## BP3130 – Cyclase in Bordetella pertussis [Q7VUG6]

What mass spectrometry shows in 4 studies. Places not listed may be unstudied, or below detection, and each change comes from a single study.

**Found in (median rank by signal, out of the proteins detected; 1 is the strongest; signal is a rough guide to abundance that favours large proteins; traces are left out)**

cultured cells — rank 96 of 1500 (4 studies, 45 to 310)

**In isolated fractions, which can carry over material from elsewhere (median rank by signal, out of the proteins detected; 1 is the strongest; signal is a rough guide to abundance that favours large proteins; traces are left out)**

cultured cells, culture medium — rank 60 of 710 (1 study)

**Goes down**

iron-depleted vs iron-replete medium, wild type [Bordetella pertussis Tohama I cultured in Steiner-Scholte medium]: 2.4x (n=4)
iron-depleted vs iron-replete medium, hfq mutant [Bordetella pertussis Tohama I cultured in Steiner-Scholte medium]: 1.6x (n=4)